## PF3D7_0217700 – E2F-associated phosphoprotein, putative in Plasmodium falciparum [Q8I657]

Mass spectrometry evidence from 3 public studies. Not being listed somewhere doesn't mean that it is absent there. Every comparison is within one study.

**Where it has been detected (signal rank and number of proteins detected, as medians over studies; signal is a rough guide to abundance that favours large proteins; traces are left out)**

- cultured cells | #1700 of 3800 (2 studies, 1500 to 1900)
- asexual blood stage (Plasmodium falciparum with Homo sapiens) | #2700 of 5900 (1 study)
- gametocytes | #3000 of 4300 (1 study)